Title: Escherichia coli K-12 proteome after growth with the reduced form of the Chelidonium majus peptide CM-AMP1

CM-AMP1 is a cysteine-rich antimicrobial peptide isolated from the aerial parts of the greater celandine, Chelidonium majus. In its native form it carries three disulfide bonds, which make it resistant to proteolysis. Here E. coli was grown with the reduced form of the peptide and compared with untreated cultures by label-free proteomics. Because reduced peptide lacks the disulfide bonds, its activity may differ from that of the native peptide.

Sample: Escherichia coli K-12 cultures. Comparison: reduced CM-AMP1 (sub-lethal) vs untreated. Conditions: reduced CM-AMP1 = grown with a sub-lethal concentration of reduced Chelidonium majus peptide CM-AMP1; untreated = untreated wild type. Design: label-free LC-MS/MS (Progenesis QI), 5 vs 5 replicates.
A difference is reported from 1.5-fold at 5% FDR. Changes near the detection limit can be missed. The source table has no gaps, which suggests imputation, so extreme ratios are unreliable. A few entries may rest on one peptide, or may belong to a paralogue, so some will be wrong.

Of 858 proteins compared, 14 were higher and 70 lower in “reduced CM-AMP1” than in “untreated”.

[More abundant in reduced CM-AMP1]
- basS [P30844] [64×, 5/5 agree]
- tdcF [P0AGL2] [19×, 5/5 agree]
- fadH [P42593] [17×, 5/5 agree]
- sdaB [P30744] [7.3×, 5/5 agree]
- rlmN [P36979] [2.7×, 5/5 agree]
- entC [P0AEJ2] [2.1×, 5/5 agree]
- ansB [P00805] [1.8×, 5/5 agree]
- cspE [P0A972] [1.8×, 5/5 agree]
- potA [P69874] [1.7×, 5/5 agree]
- cspC [P0A9Y6] [1.6×, 5/5 agree]
- lipA [P60716] [1.6×, 5/5 agree]
- fadE [Q47146] [1.6×, 5/5 agree]
- rpsR [P0A7T7] [1.6×, 5/5 agree]
- galT [P09148] [1.6×, 5/5 agree]

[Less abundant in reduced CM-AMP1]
- tsr [P02942] [480×, 5/5 agree]
- fadI [P76503] [19×, 5/5 agree]
- fliC [P04949] [18×, 5/5 agree]
- cheY [P0AE67] [17×, 5/5 agree]
- sstT [P0AGE4] [11×, 5/5 agree]
- qmcA [P0AA53] [6.8×, 5/5 agree]
- yeaY [P0AA91] [4.9×, 5/5 agree]
- mgtA [P0ABB8] [4.6×, 5/5 agree]
- tar [P07017] [4.5×, 5/5 agree]
- xylF [P37387] [4.1×, 5/5 agree]
- yrhA [P46856] [3.5×, 4/5 agree]
- ybdL [P77806] [3.3×, 5/5 agree]
- ppk [P0A7B1] [3.1×, 5/5 agree]
- oppB [P0AFH2] [3.1×, 5/5 agree]
- ydcH [P0ACW6] [2.9×, 5/5 agree]
- dppA [P23847] [2.8×, 5/5 agree]
- wecG [P27836] [2.8×, 5/5 agree]
- hpf [P0AFX0] [2.8×, 5/5 agree]
- mazG [P0AEY3] [2.6×, 5/5 agree]
- casE [Q46897] [2.6×, 5/5 agree]
- pdxJ [P0A794] [2.6×, 5/5 agree]
- gltI [P37902] [2.5×, 5/5 agree]
- iscR [P0AGK8] [2.4×, 5/5 agree]
- mtlA [P00550] [2.3×, 5/5 agree]
- yceH [P29217] [2.3×, 5/5 agree]
- glgC [P0A6V1] [2.2×, 5/5 agree]
- glgP [P0AC86] [2.2×, 5/5 agree]
- modA [P37329] [2.1×, 5/5 agree]
- gstB [P0ACA7] [2.1×, 5/5 agree]
- malM [P03841] [2.1×, 5/5 agree]
- gcvH [P0A6T9] [2.1×, 5/5 agree]
- aceA [P0A9G6] [2×, 5/5 agree]
- yeeZ [P0AD12] [2×, 5/5 agree]
- bolA [P0ABE2] [2×, 5/5 agree]
- corA [P0ABI4] [2×, 5/5 agree]
- mscL [P0A742] [2×, 5/5 agree]
- iraP [P0AAN9] [1.9×, 5/5 agree]
- pflD [P32674] [1.9×, 5/5 agree]
- raiA [P0AD49] [1.9×, 5/5 agree]
- talA [P0A867] [1.9×, 4/5 agree]
- psuG [P33025] [1.9×, 5/5 agree]
- yniA [P77739] [1.9×, 5/5 agree]
- fabA [P0A6Q3] [1.9×, 5/5 agree]
- metH [P13009] [1.8×, 5/5 agree]
- aceB [P08997] [1.8×, 5/5 agree]
- argG [P0A6E4] [1.8×, 5/5 agree]
- moeA [P12281] [1.8×, 5/5 agree]
- uspE [P0AAC0] [1.8×, 5/5 agree]
- yebE [P33218] [1.7×, 5/5 agree]
- mgsA [P0A731] [1.7×, 5/5 agree]
- manZ [P69805] [1.7×, 5/5 agree]
- dld [P06149] [1.7×, 5/5 agree]
- ybaB [P0A8B5] [1.7×, 5/5 agree]
- amn [P0AE12] [1.6×, 5/5 agree]
- astC [P77581] [1.6×, 5/5 agree]
- fumC [P05042] [1.6×, 5/5 agree]
- rob [P0ACI0] [1.6×, 5/5 agree]
- ushA [P07024] [1.6×, 5/5 agree]
- uspF [P37903] [1.6×, 5/5 agree]
- cstA [P15078] [1.6×, 5/5 agree]
- oxyR [P0ACQ4] [1.6×, 5/5 agree]
- ytfQ [P39325] [1.6×, 5/5 agree]
- hdhA [P0AET8] [1.6×, 5/5 agree]
- oppA [P23843] [1.6×, 5/5 agree]
- sohB [P0AG14] [1.6×, 5/5 agree]
- azoR [P41407] [1.5×, 5/5 agree]
- aroC [P12008] [1.5×, 5/5 agree]
- uxuA [P24215] [1.5×, 5/5 agree]
- ybgI [P0AFP6] [1.5×, 5/5 agree]
- tmaR [P0A8M6] [1.5×, 5/5 agree]

The strongest increase is in BasS, the sensor kinase of a two-component system that responds to ferric iron and mild acid and controls lipopolysaccharide modification, a common defence against cationic antimicrobial peptides. Chemotaxis and motility proteins (the chemoreceptors Tsr and Tar, CheY and flagellin) fall sharply. Motility genes vary a lot with growth phase and between cultures, so part of that drop may reflect culture state rather than a direct effect of the peptide.